## Mus musculus Prpf39 (Pre-mRNA-processing factor 39)

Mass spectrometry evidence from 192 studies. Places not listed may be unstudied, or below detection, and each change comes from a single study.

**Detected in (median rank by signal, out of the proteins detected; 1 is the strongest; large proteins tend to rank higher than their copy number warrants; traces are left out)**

• lung adenocarcinoma cells — no. 540 of 5500 (1 study)
• naive CD4+ T cells — no. 970 of 3800 (1 study)
• MH22a cells — no. 1900 of 6300 (1 study)
• forebrain excitatory neurons — no. 1700 of 4700 (1 study)
• mini-oocytes — no. 2000 of 6000 (1 study)
• somites — no. 2200 of 7500 (1 study)
• cerebral cortex — no. 2200 of 7000 (3 studies, 1200 to 4400)
• anterior presomitic mesoderm — no. 2300 of 7500 (1 study)
• spermatocytes — no. 2300 of 7000 (1 study)
• posterior presomitic mesoderm — no. 2400 of 7400 (1 study)
• activated CD4+ T cells — no. 1900 of 4600 (2 studies, 1800 to 2100)
• B16-F10 cells — no. 2500 of 7400 (1 study)
• kidney tubules — no. 2200 of 5600 (1 study)
• immortalized bone marrow-derived macrophages — no. 2200 of 5100 (1 study)
• activated B cells — no. 2800 of 7800 (2 studies, 2700 to 2800)
• ovary — no. 2600 of 6900 (2 studies, 1500 to 3800)
• retinal progenitor cells — no. 2200 of 4700 (1 study)
• round spermatids — no. 2700 of 7000 (1 study)
• lung tumor — no. 2200 of 4400 (1 study)
• spermatogonia — no. 2800 of 7300 (1 study)
• E0771 cells — no. 2600 of 6000 (1 study)
• late 1-cell embryo — no. 2400 of 5200 (2 studies, 1900 to 3000)
• blood progenitor cells — no. 3100 of 8300 (1 study)
• B cells — no. 2800 of 6800 (2 studies, 2500 to 3000)
• hematopoietic progenitor cells — no. 2700 of 6600 (1 study)
• small cell lung cancer cells — no. 2600 of 5700 (1 study)
• Hoxb8 progenitor cells — no. 2400 of 4800 (1 study)
• full-grown oocytes — no. 2300 of 4200 (1 study)
• embryo head — no. 3000 of 7400 (1 study)
• ML-1 cells — no. 3000 of 7000 (1 study)
• microglia — no. 3000 of 7000 (5 studies, 2500 to 4700)
• NIH-3T3 cells — no. 2900 of 6200 (4 studies, 1100 to 3700)
• neocortex — no. 2700 of 5100 (1 study)
• retina — no. 3100 of 6700 (4 studies, 1800 to 3700)
• embryonic fibroblasts — no. 3100 of 6800 (13 studies, middle half 2800 to 3700)
• γδT17 cells — no. 3000 of 6100 (1 study)
• spleen B cells — no. 3000 of 5900 (2 studies, 2800 to 3200)
• Th2 cells — no. 3300 of 7200 (2 studies, 3200 to 3400)
• activated splenocytes — no. 2800 of 5000 (1 study)
• natural killer cells — no. 2700 of 4600 (2 studies, 2600 to 2700)
• head — no. 3000 of 5800 (1 study)
• lymph node T cells — no. 3400 of 7000 (1 study)
• liver — no. 3200 of 6200 (22 studies, middle half 2000 to 4000)
• MIN6 cells — no. 3700 of 8300 (1 study)
• MutuDC cells — no. 3300 of 6400 (1 study)
• Ba/F3 cells — no. 3000 of 5300 (2 studies, 2600 to 3400)
• spinal cord macrophages — no. 3800 of 8400 (1 study)
• testis — no. 3800 of 8400 (3 studies, 3800 to 4800)
• LM3 cells — no. 3200 of 5800 (1 study)
• AML cells — no. 3200 of 5600 (1 study)
• CD8+ T cells — no. 3500 of 6800 (10 studies, middle half 3100 to 4100)
• cytotoxic T cells — no. 3500 of 6700 (4 studies, 3000 to 3800)
• thymus — no. 3800 of 7800 (3 studies, 2100 to 4500)
• glomeruli — no. 4200 of 9700 (1 study)
• embryo — no. 3300 of 5700 (1 study)
• cortical cultures (Mus musculus with Human alphaherpesvirus 1) — no. 2800 of 4100 (1 study)
• muscle stem cells — no. 3400 of 5900 (2 studies, 3100 to 3700)
• tenocytes — no. 3500 of 6200 (1 study)
• embryonic stem cells — no. 3400 of 5600 (15 studies, middle half 2900 to 3700)
• pluripotent stem cells — no. 3800 of 7000 (1 study)
• mIMCD3 cells — no. 3400 of 5500 (1 study)
• stomach — no. 4100 of 8000 (2 studies, 3400 to 4800)
• gastruloids — no. 3300 of 5000 (1 study)
• CD4+ T cells — no. 3900 of 7100 (6 studies, 2500 to 5200)
• kidney — no. 4500 of 9400 (2 studies, 4100 to 5000)
• pancreatic islets — no. 4300 of 8500 (2 studies, 4300 to 4400)
• forebrain — no. 4100 of 7600 (1 study)
• Hepa 1-6 cells — no. 4200 of 7800 (1 study)
• spleen — no. 4200 of 7500 (5 studies, 3600 to 5200)
• late 2-cell embryo — no. 3500 of 5200 (2 studies, 3400 to 3600)
• B16 cells — no. 3600 of 5600 (1 study)
• hepatocytes — no. 4200 of 7700 (2 studies, 3500 to 5000)
• marginal zone B cells — no. 3400 of 4900 (1 study)
• splenic marginal zone B cells — no. 3400 of 4900 (1 study)
• kidney glomerulus — no. 4600 of 8800 (1 study)
• pancreatic epithelial cells — no. 3600 of 5400 (1 study)
• bone marrow-derived macrophages — no. 4200 of 7200 (2 studies, 4000 to 4400)
• lung — no. 4400 of 7700 (6 studies, 3100 to 6300)
• podocytes — no. 4300 of 7400 (1 study)
• NSC-34 cells — no. 4000 of 6300 (1 study)
• fibroblasts — no. 4500 of 7900 (1 study)
• T cells — no. 4200 of 6800 (2 studies, 4100 to 4300)
• astrocytes — no. 4200 of 6200 (1 study)
• splenic red pulp macrophages — no. 4300 of 6400 (1 study)
• BV-2 cells — no. 4200 of 6200 (3 studies, 3900 to 5500)
• N9 microglia — no. 4200 of 6300 (1 study)
• peritoneal macrophages — no. 4400 of 6800 (1 study)
• C2C12 cells — no. 4600 of 7200 (1 study)
• thoracic aorta — no. 4800 of 7900 (1 study)
• colon epithelial cells — no. 4800 of 7700 (1 study)
• bone marrow — no. 4800 of 7600 (2 studies, 3800 to 5800)
• bone marrow inflammatory monocytes — no. 4500 of 6700 (1 study)
• IMG microglial cells — no. 4900 of 7700 (2 studies, 4800 to 5000)
• cortical neurons — no. 4700 of 6900 (1 study)
• large intestine — no. 4800 of 7300 (1 study)
• spinal cord stem cell cultures — no. 5100 of 7700 (1 study)
• colon — no. 5700 of 9400 (2 studies, 5600 to 5800)
• brain endothelial cells — no. 5000 of 7200 (1 study)
• brain — no. 5200 of 7800 (5 studies, 3000 to 6300)
• dorsal root ganglion — no. 5700 of 8800 (2 studies, 5200 to 6100)
• primary neurons — no. 6000 of 9200 (1 study)
• striatum — no. 6000 of 8800 (1 study)

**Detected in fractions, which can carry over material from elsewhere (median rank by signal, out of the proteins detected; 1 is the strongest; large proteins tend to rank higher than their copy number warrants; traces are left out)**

• embryonic fibroblasts, membranes — no. 950 of 3700 (1 study)
• bone marrow, cytoplasm — no. 1900 of 7300 (1 study)

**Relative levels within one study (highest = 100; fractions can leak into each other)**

• microglia 100, cultured microglia 13, BV-2 cells 10
• liver 100, kidney 59, brain 47
• fractions of neural stem cells: cytosol 100, whole 54, nucleus 16

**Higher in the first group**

• activated vs naive [primary B cells from mouse lymph nodes]: 1.8x (n=3)
• cycloheximide vs none, during 4.5 h anti-CD3 restimulation, wild type [in vitro activated cytotoxic T lymphocytes from mouse, maintained in IL-2]: 1.9x (n=4)
• epiblast-like stem cells (72 h) vs 2iL ground state [mouse E14Tg2a embryonic stem cells]: 1.5x (n=3)
• 48 h vs 0 h [mouse embryonic stem cell-derived gastruloids]: 1.9x (n=3)
• 72 h vs 0 h [mouse embryonic stem cell-derived gastruloids]: 1.7x (n=3)
• 96 h vs 0 h [mouse embryonic stem cell-derived gastruloids]: 2.2x (n=3)
• 120 h vs 0 h [mouse embryonic stem cell-derived gastruloids]: 1.9x (n=3)
• IMT vs vehicle, both on a high-fat diet [liver tissue of adult male C57BL/6N mice on a high-fat diet]: 1.6x (n=3)
• 4F mini-oocytes (day 21) vs in vivo fully grown oocytes [oocyte-like cells (mini-oocytes) induced in culture from mouse embryonic stem cells vs fully grown oocytes collected from ovaries of mice]: 1.7x (n=3)
• siRNA knockdown vs negative control siRNA [cultured NG2-positive pericytes from mouse skin]: 1.8x (n=3)
• homozygous Gpatch11 exon 4 deletion mutant vs wild type [retina of Gpatch11 wild-type and mutant mice, total lysate (input)]: 2.2x (n=4)

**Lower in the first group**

• anti-CD40 (40 h) vs naive [B cells purified from lymph nodes of adult C57BL/6 mice]: 1.8x (n=3)
• anti-CD40 + IL-4 (40 h) vs naive [B cells purified from lymph nodes of adult C57BL/6 mice]: 1.5x (n=3)
• 4 weeks vs 1 week of age [brain of C57BL/6J mice]: quantified only in 1 week (n=9)
• wild-type C. rodentium-attached cells (6 dpi) vs uninfected [EpCAM+ colonic epithelial cells sorted from distal colon of C57BL/6 mice]: 1.8x (n=3)
• Usp30 knockout vs wild type, both restimulated with anti-CD3 for 4.5 h plus cycloheximide [in vitro activated cytotoxic T lymphocytes from mouse, maintained in IL-2]: 1.6x (n=4)
• day 4 neutrophils vs day 0 progenitors, control cells [neutrophils differentiated from mouse Hoxb8 cells for 4 days vs mouse Hoxb8 cell-derived progenitors, before differentiation]: 2.9x (n=3)
• 450 mOsm/l medium vs 350 mOsm/l control, both at 37 °C [quiescent primary lung fibroblasts from mice, grown to confluence in culture]: 1.4x (n=2)
• Pkp2 conditional knockout vs control [right ventricle of mice]: 1.6x (n=5)

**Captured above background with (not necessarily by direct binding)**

• anti-DDX41 pull-down from wild-type vs IgG control pull-down [anti-DDX41 or IgG immunoprecipitates from mouse retina]: quantified only in WT DDX41 IP (n=4)

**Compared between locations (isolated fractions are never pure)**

• liver vs brain [Mus musculus]: 2.1x higher (n=2)
• nucleus vs whole cell input [mouse neural stem cells]: 3.2x lower (n=4)
• nucleus vs cytosol [mouse neural stem cells]: 6x lower (n=4)